Title: PF3D7_0514200 – Uncharacterized protein in Plasmodium falciparum

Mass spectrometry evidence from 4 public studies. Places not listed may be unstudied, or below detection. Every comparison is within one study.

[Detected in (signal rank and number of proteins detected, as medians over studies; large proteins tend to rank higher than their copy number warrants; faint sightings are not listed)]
- asexual blood stage (Plasmodium falciparum with Homo sapiens)	rank 2100 of 5900 (1 study)
- cultured cells	rank 1900 of 3800 (2 studies, 1600 to 2200)
- cultured cells (Plasmodium falciparum with Homo sapiens)	rank 1600 of 2500 (1 study)
- gametocytes	rank 2300 of 4300 (1 study)